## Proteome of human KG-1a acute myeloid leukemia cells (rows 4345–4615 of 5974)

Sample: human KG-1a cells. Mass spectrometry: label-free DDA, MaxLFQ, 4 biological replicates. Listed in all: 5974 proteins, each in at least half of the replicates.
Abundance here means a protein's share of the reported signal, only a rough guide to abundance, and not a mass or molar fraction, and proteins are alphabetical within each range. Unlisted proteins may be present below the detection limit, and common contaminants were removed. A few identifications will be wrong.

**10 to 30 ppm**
ABHD17B (Alpha/beta hydrolase domain-containing protein 17B) [Q5VST6]; ACADS (Short-chain specific acyl-CoA dehydrogenase, mitochondrial) [P16219]; ACSL1 (Long-chain-fatty-acid--CoA ligase 1) [P33121]; ADGRE2 (Adhesion G protein-coupled receptor E2) [Q9UHX3]; AFG2B (ATPase family gene 2 protein homolog B) [Q9BVQ7]; AMFR (E3 ubiquitin-protein ligase AMFR) [Q9UKV5]; ANAPC4 (Anaphase-promoting complex subunit 4) [Q9UJX5]; ANKRD35 (Ankyrin repeat domain-containing protein 35) [Q8N283]; ANKS1A (Ankyrin repeat and SAM domain-containing protein 1A) [Q92625]; ANO10 (Anoctamin-10) [Q9NW15]; APOO (MICOS complex subunit MIC26) [Q9BUR5]; APOOL (MICOS complex subunit MIC27) [Q6UXV4]; ARAP3 (Arf-GAP with Rho-GAP domain, ANK repeat and PH domain-containing protein 3) [Q8WWN8]; ARHGAP9 (Rho GTPase-activating protein 9) [Q9BRR9]; ARMC10 (Armadillo repeat-containing protein 10) [Q8N2F6]; ATAD2B (ATPase family AAA domain-containing protein 2B) [Q9ULI0]; AURKA (Aurora kinase A) [O14965]; BCL10 (B-cell lymphoma/leukemia 10) [O95999]; BLOC1S2 (Biogenesis of lysosome-related organelles complex 1 subunit 2) [Q6QNY1]; BRAP (BRCA1-associated protein) [Q7Z569]; BRD7 (Bromodomain-containing protein 7) [Q9NPI1].
C19orf47 (Uncharacterized protein C19orf47) [Q8N9M1]; CASC3 (Protein CASC3) [O15234]; CCDC91 (Coiled-coil domain-containing protein 91) [Q7Z6B0]; CD38 (ADP-ribosyl cyclase/cyclic ADP-ribose hydrolase 1) [P28907]; CDC45 (Cell division control protein 45 homolog) [O75419]; CDK8 (Cyclin-dependent kinase 8) [P49336]; CEP57 (Centrosomal protein of 57 kDa) [Q86XR8]; CEPT1 (Choline/ethanolaminephosphotransferase 1) [Q9Y6K0]; CHMP3 (Charged multivesicular body protein 3) [Q9Y3E7]; CMC1 (COX assembly mitochondrial protein homolog) [Q7Z7K0]; CNNM3 (Metal transporter CNNM3) [Q8NE01]; CNOT6L (CCR4-NOT transcription complex subunit 6-like) [Q96LI5]; CNOT7 (CCR4-NOT transcription complex subunit 7) [Q9UIV1]; COG6 (Conserved oligomeric Golgi complex subunit 6) [Q9Y2V7]; COMMD10 (COMM domain-containing protein 10) [Q9Y6G5]; COMMD5 (COMM domain-containing protein 5) [Q9GZQ3]; COPS7A (COP9 signalosome complex subunit 7a) [Q9UBW8]; CRK (Adapter molecule crk) [P46108]; CTTNBP2NL (CTTNBP2 N-terminal-like protein) [Q9P2B4]; CWC25 (Pre-mRNA-splicing factor CWC25 homolog) [Q9NXE8]; CYB5R4 (Cytochrome b5 reductase 4) [Q7L1T6].
DGCR8 (Microprocessor complex subunit DGCR8) [Q8WYQ5]; DHX35 (Probable ATP-dependent RNA helicase DHX35) [Q9H5Z1]; DST (Dystonin) [Q03001]; DYM (Dymeclin) [Q7RTS9]; EHD3 (EH domain-containing protein 3) [Q9NZN3]; ELOVL1 (Very long chain fatty acid elongase 1) [Q9BW60]; EMB (Embigin) [Q6PCB8]; ENDOG (Endonuclease G, mitochondrial) [Q14249]; ERG28 (Ergosterol biosynthetic protein 28 homolog) [Q9UKR5]; FAR1 (Fatty acyl-CoA reductase 1) [Q8WVX9]; FBN2 (Fibrillin-2) [P35556]; FBXW9 (F-box/WD repeat-containing protein 9) [Q5XUX1]; FCF1 (rRNA-processing protein FCF1 homolog) [Q9Y324]; FXYD5 (FXYD domain-containing ion transport regulator 5) [Q96DB9]; GATB (Glutamyl-tRNA(Gln) amidotransferase subunit B, mitochondrial) [O75879]; GET4 (Golgi to ER traffic protein 4 homolog) [Q7L5D6]; GGPS1 (Geranylgeranyl pyrophosphate synthase) [O95749]; GM2A (Ganglioside GM2 activator) [P17900]; GSTZ1 (Maleylacetoacetate isomerase) [O43708]; GTF2A2 (Transcription initiation factor IIA subunit 2) [P52657]; HSP90AB4P (Putative heat shock protein HSP 90-beta 4) [Q58FF6].
IFRD2 (Interferon-related developmental regulator 2) [Q12894]; IRF5 (Interferon regulatory factor 5) [Q13568]; KATNB1 (Katanin p80 WD40 repeat-containing subunit B1) [Q9BVA0]; KLC2 (Kinesin light chain 2) [Q9H0B6]; LAPTM5 (Lysosomal-associated transmembrane protein 5) [Q13571]; LCMT1 (Leucine carboxyl methyltransferase 1) [Q9UIC8]; LHPP (Phospholysine phosphohistidine inorganic pyrophosphate phosphatase) [Q9H008]; LRCH1 (Leucine-rich repeat and calponin homology domain-containing protein 1) [Q9Y2L9]; MACO1 (Macoilin) [Q8N5G2]; MALSU1 (Mitochondrial assembly of ribosomal large subunit protein 1) [Q96EH3]; MCAT (Malonyl-CoA-acyl carrier protein transacylase, mitochondrial) [Q8IVS2]; MCTP2 (Multiple C2 and transmembrane domain-containing protein 2) [Q6DN12]; MED22 (Mediator of RNA polymerase II transcription subunit 22) [Q15528]; MED24 (Mediator of RNA polymerase II transcription subunit 24) [O75448]; MEN1 (Menin) [O00255]; METTL2B/METTL2A (tRNA N(3)-cytidine methyltransferase METTL2B) [Q6P1Q9]; MIOS (GATOR2 complex protein MIOS) [Q9NXC5]; MITD1 (MIT domain-containing protein 1) [Q8WV92]; MLST8 (Target of rapamycin complex subunit LST8) [Q9BVC4]; MRGBP (MRG/MORF4L-binding protein) [Q9NV56]; MRPL22 (Large ribosomal subunit protein uL22m) [Q9NWU5].
MYB (Transcriptional activator Myb) [P10242]; MYO1C (Unconventional myosin-Ic) [O00159]; NANP (N-acylneuraminate-9-phosphatase) [Q8TBE9]; NARF (Nuclear prelamin A recognition factor) [Q9UHQ1]; NEK6 (Serine/threonine-protein kinase Nek6) [Q9HC98]; NHSL2 (NHS-like protein 2) [Q5HYW2]; NIBAN2 (Protein Niban 2) [Q96TA1]; NRM (Nurim) [Q8IXM6]; ORC6 (Origin recognition complex subunit 6) [Q9Y5N6]; PARP4 (Protein mono-ADP-ribosyltransferase PARP4) [Q9UKK3]; PDCD2 (Programmed cell death protein 2) [Q16342]; PDF (Peptide deformylase, mitochondrial) [Q9HBH1]; PDK3 ([Pyruvate dehydrogenase (acetyl-transferring)] kinase isozyme 3, mitochondrial) [Q15120]; PHAX (Phosphorylated adapter RNA export protein) [Q9H814]; POLE2 (DNA polymerase epsilon subunit 2) [P56282]; POLG (DNA polymerase subunit gamma-1) [P54098]; POLG2 (DNA polymerase subunit gamma-2) [Q9UHN1]; POLR3C (DNA-directed RNA polymerase III subunit RPC3) [Q9BUI4]; POMK (Protein O-mannose kinase) [Q9H5K3]; PON2 (Paraoxonase) [G3XAK4]; POU2F1 (POU domain, class 2, transcription factor 1) [P14859].
PPCDC (Phosphopantothenoylcysteine decarboxylase) [Q96CD2]; PPFIBP1 (Liprin-beta-1) [Q86W92]; PPOX (Protoporphyrinogen oxidase) [P50336]; PPP1R12C (Protein phosphatase 1 regulatory subunit 12C) [Q9BZL4]; PPP6R2 (Serine/threonine-protein phosphatase 6 regulatory subunit 2) [O75170]; PRKCI (Protein kinase C iota type) [P41743]; PROSER2 (Proline and serine-rich protein 2) [Q86WR7]; PRPF18 (Pre-mRNA-splicing factor 18) [Q99633]; PTGR3 (Prostaglandin reductase 3) [Q8N4Q0]; PTPMT1 (Phosphatidylglycerophosphatase and protein-tyrosine phosphatase 1) [Q8WUK0]; Q6ZSR9 (Uncharacterized protein FLJ45252); QPCTL (Glutaminyl-peptide cyclotransferase-like protein) [Q9NXS2]; QRSL1 (Glutamyl-tRNA(Gln) amidotransferase subunit A, mitochondrial) [Q9H0R6]; RAB33A (Ras-related protein Rab-33A) [Q14088]; RAB4B (Ras-related protein Rab-4B) [P61018]; RABEPK (Rab9 effector protein with kelch motifs) [Q7Z6M1]; RABGEF1 (Rab5 GDP/GTP exchange factor) [Q9UJ41]; RAP1GAP2 (Rap1 GTPase-activating protein 2) [Q684P5]; RASSF2 (Ras association domain-containing protein 2) [P50749]; RBMX2 (RNA-binding motif protein, X-linked 2) [Q9Y388]; RFX1 (MHC class II regulatory factor RFX1) [P22670].
RICTOR (Rapamycin-insensitive companion of mTOR) [Q6R327]; RNASEL (2-5A-dependent ribonuclease) [Q05823]; RNF7 (RING-box protein 2) [Q9UBF6]; RPS19BP1 (Active regulator of SIRT1) [Q86WX3]; RRAGA/RRAGB (Ras-related GTP-binding protein A) [Q7L523]; RRP36 (Ribosomal RNA processing protein 36 homolog) [Q96EU6]; RSBN1 (Lysine-specific demethylase 9) [Q5VWQ0]; RUNX2 (Runt-related transcription factor 2) [Q13950]; RXRB (Retinoic acid receptor RXR-beta) [P28702]; SAC3D1 (SAC3 domain-containing protein 1) [A6NKF1]; SASS6 (Spindle assembly abnormal protein 6 homolog) [Q6UVJ0]; SCRN2 (Secernin-2) [Q96FV2]; SDSL (Serine dehydratase-like) [Q96GA7]; SETMAR (Histone-lysine N-methyltransferase SETMAR) [Q53H47]; SGPL1 (Sphingosine-1-phosphate lyase 1) [O95470]; SIGMAR1 (Sigma non-opioid intracellular receptor 1) [Q99720]; SKA1 (SKA complex subunit 1) [Q96BD8]; SKAP2 (Src kinase-associated phosphoprotein 2) [O75563]; SLC30A1 (Proton-coupled zinc antiporter SLC30A1) [Q9Y6M5]; SLC39A14 (Metal cation symporter ZIP14) [Q15043]; SLX9 (Ribosome biogenesis protein SLX9 homolog) [Q9NSI2].
SMIM11 (Small integral membrane protein 11) [P58511]; SPDL1 (Protein Spindly) [Q96EA4]; SPPL2A (Signal peptide peptidase-like 2A) [Q8TCT8]; SREK1IP1 (Protein SREK1IP1) [Q8N9Q2]; SRPK2 (SRSF protein kinase 2) [P78362]; SS18 (Protein SSXT) [Q15532]; STEEP1 (STING ER exit protein) [Q9H5V9]; STK17B (Serine/threonine-protein kinase 17B) [O94768]; STX3 (Syntaxin-3) [Q13277]; TAF10 (Transcription initiation factor TFIID subunit 10) [Q12962]; TAF7 (Transcription initiation factor TFIID subunit 7) [Q15545]; TAF9 (Transcription initiation factor TFIID subunit 9) [Q16594]; TAPT1 (Transmembrane anterior posterior transformation protein 1 homolog) [Q6NXT6]; TBC1D24 (TBC1 domain family member 24) [Q9ULP9]; TBK1 (Serine/threonine-protein kinase TBK1) [Q9UHD2]; TFDP1 (Transcription factor Dp-1) [Q14186]; TGFBRAP1 (Transforming growth factor-beta receptor-associated protein 1) [Q8WUH2]; TIGAR (Fructose-2,6-bisphosphatase TIGAR) [Q9NQ88]; TMEM192 (Transmembrane protein 192) [Q8IY95]; TMEM209 (Transmembrane protein 209) [Q96SK2]; TMEM263 (Transmembrane protein 263) [Q8WUH6].
TMEM87B (Transmembrane protein 87B) [Q96K49]; TMX4 (Thioredoxin-related transmembrane protein 4) [Q9H1E5]; TNIP1 (TNFAIP3-interacting protein 1) [Q15025]; TRAF5 (TNF receptor-associated factor 5) [O00463]; TRAPPC6B (Trafficking protein particle complex subunit 6B) [Q86SZ2]; TTC5 (Tetratricopeptide repeat protein 5) [Q8N0Z6]; TUBGCP4 (Gamma-tubulin complex component 4) [Q9UGJ1]; TXNL4A (Thioredoxin-like protein 4A) [P83876]; UBE2F (NEDD8-conjugating enzyme UBE2F) [Q969M7]; UBLCP1 (Ubiquitin-like domain-containing CTD phosphatase 1) [Q8WVY7]; UFSP2 (Ufm1-specific protease 2) [Q9NUQ7]; UNC119B (Protein unc-119 homolog B) [A6NIH7]; UNK (RING finger protein unkempt homolog) [Q9C0B0]; USP13 (Ubiquitin carboxyl-terminal hydrolase 13) [Q92995]; USP22 (Ubiquitin carboxyl-terminal hydrolase 22) [Q9UPT9]; VEZF1 (Vascular endothelial zinc finger 1) [Q14119]; VPS13D (Intermembrane lipid transfer protein VPS13D) [Q5THJ4]; VPS26A (Vacuolar protein sorting-associated protein 26A) [O75436]; VPS72 (Vacuolar protein sorting-associated protein 72 homolog) [Q15906]; WBP2 (WW domain-binding protein 2) [Q969T9]; WDR83 (WD repeat domain-containing protein 83) [Q9BRX9].
WIPI2 (WD repeat domain phosphoinositide-interacting protein 2) [Q9Y4P8]; ZC3H7B (Zinc finger CCCH domain-containing protein 7B) [Q9UGR2]; ZC3HAV1L (Zinc finger CCCH-type antiviral protein 1-like) [Q96H79]; ZEB2 (Zinc finger E-box-binding homeobox 2) [O60315]; ZNF346 (Zinc finger protein 346) [Q9UL40]; ZNF384 (Zinc finger protein 384) [Q8TF68]; ZNF592 (Zinc finger protein 592) [Q92610].

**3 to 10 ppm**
APAF1 (Apoptotic protease-activating factor 1) [O14727]; ATG5 (Autophagy protein 5) [Q9H1Y0]; BLOC1S4 (Biogenesis of lysosome-related organelles complex 1 subunit 4) [Q9NUP1]; C17orf75 (Protein Njmu-R1) [Q9HAS0]; C2CD5 (C2 domain-containing protein 5) [Q86YS7]; C6orf120 (UPF0669 protein C6orf120) [Q7Z4R8]; CAMKK2 (Calcium/calmodulin-dependent protein kinase kinase 2) [Q96RR4]; CCNB2 (G2/mitotic-specific cyclin-B2) [O95067]; CD55 (Complement decay-accelerating factor) [P08174]; CDK5 (Cyclin-dependent kinase 5) [Q00535]; CEP250 (Centrosome-associated protein CEP250) [Q9BV73]; CHAC2 (Glutathione-specific gamma-glutamylcyclotransferase 2) [Q8WUX2]; CHCHD7 (Coiled-coil-helix-coiled-coil-helix domain-containing protein 7) [Q9BUK0]; COG3 (Conserved oligomeric Golgi complex subunit 3) [Q96JB2]; COQ3 (Ubiquinone biosynthesis O-methyltransferase, mitochondrial) [Q9NZJ6]; COQ7 (NADPH-dependent 3-demethoxyubiquinone 3-hydroxylase, mitochondrial) [Q99807]; CYP11A1 (Cholesterol side-chain cleavage enzyme, mitochondrial) [P05108]; DAPK3 (Death-associated protein kinase 3) [O43293]; DDAH1 (N(G),N(G)-dimethylarginine dimethylaminohydrolase 1) [O94760]; DDX59 (Probable ATP-dependent RNA helicase DDX59) [Q5T1V6]; DENND4A (C-myc promoter-binding protein) [Q7Z401]; DUS2 (tRNA-dihydrouridine(20) synthase [NAD(P)+]-like) [Q9NX74]; E2F4 (Transcription factor E2F4) [Q16254]; EML2 (Echinoderm microtubule-associated protein-like 2) [O95834]; GFER (FAD-linked sulfhydryl oxidase ALR) [P55789]; GFM2 (Ribosome-releasing factor 2, mitochondrial) [Q969S9]; GHITM (Growth hormone-inducible transmembrane protein) [Q9H3K2]; GNB1L (Guanine nucleotide-binding protein subunit beta-like protein 1) [Q9BYB4].
GON7 (EKC/KEOPS complex subunit GON7) [Q9BXV9]; GPATCH1 (G patch domain-containing protein 1) [Q9BRR8]; HAUS5 (HAUS augmin-like complex subunit 5) [O94927]; HIGD1A (HIG1 domain family member 1A, mitochondrial) [Q9Y241]; HINT3 (Adenosine 5'-monophosphoramidase HINT3) [Q9NQE9]; HS1BP3 (HCLS1-binding protein 3) [Q53T59]; HVCN1 (Voltage-gated hydrogen channel 1) [Q96D96]; JMJD1C (Probable JmjC domain-containing histone demethylation protein 2C) [Q15652]; KANSL3 (KAT8 regulatory NSL complex subunit 3) [Q9P2N6]; KAT6A (Histone acetyltransferase KAT6A) [Q92794]; KIF20A (Kinesin-like protein KIF20A) [O95235]; KLHDC4 (Kelch domain-containing protein 4) [Q8TBB5]; LGALS8 (Galectin-8) [O00214]; LMO7 (LIM domain only protein 7) [Q8WWI1]; MEAF6 (Chromatin modification-related protein MEAF6) [Q9HAF1]; MED25 (Mediator of RNA polymerase II transcription subunit 25) [Q71SY5]; MED27 (Mediator of RNA polymerase II transcription subunit 27) [Q6P2C8]; MPC2 (Mitochondrial pyruvate carrier 2) [O95563]; NEPRO (Nucleolus and neural progenitor protein) [Q6NW34]; NFATC2IP (NFATC2-interacting protein) [Q8NCF5]; NKTR (NK-tumor recognition protein) [P30414]; NPC1 (NPC intracellular cholesterol transporter 1) [O15118]; NSMCE4A (Non-structural maintenance of chromosomes element 4 homolog A) [Q9NXX6]; PBX2 (Pre-B-cell leukemia transcription factor 2) [P40425]; PGGT1B (Geranylgeranyl transferase type-1 subunit beta) [P53609]; PHACTR4 (Phosphatase and actin regulator 4) [Q8IZ21]; PHF14 (PHD finger protein 14) [O94880]; PHF2 (Lysine-specific demethylase PHF2) [O75151].
PIK3AP1 (Phosphoinositide 3-kinase adapter protein 1) [Q6ZUJ8]; POGLUT3 (Protein O-glucosyltransferase 3) [Q7Z4H8]; POP4 (Ribonuclease P protein subunit p29) [O95707]; PRORP (Mitochondrial ribonuclease P catalytic subunit) [O15091]; PRXL2A (Peroxiredoxin-like 2A) [Q9BRX8]; PUS3 (tRNA pseudouridine(38/39) synthase) [Q9BZE2]; QSOX2 (Sulfhydryl oxidase 2) [Q6ZRP7]; RILPL2 (RILP-like protein 2) [Q969X0]; RPUSD3 (Mitochondrial mRNA pseudouridine synthase RPUSD3) [Q6P087]; SLC38A1 (Sodium-coupled neutral amino acid symporter 1) [Q9H2H9]; SNIP1 (Smad nuclear-interacting protein 1) [Q8TAD8]; STX8 (Syntaxin-8) [Q9UNK0]; TLR9 (Toll-like receptor 9) [Q9NR96]; TMEM167A (Protein kish-A) [Q8TBQ9]; WBP4 (WW domain-binding protein 4) [O75554]; ZFAND2B (AN1-type zinc finger protein 2B) [Q8WV99]; ZNF593 (Zinc finger protein 593) [O00488]; ZWILCH (Protein zwilch homolog) [Q9H900]; ZZEF1 (Zinc finger ZZ-type and EF-hand domain-containing protein 1) [O43149].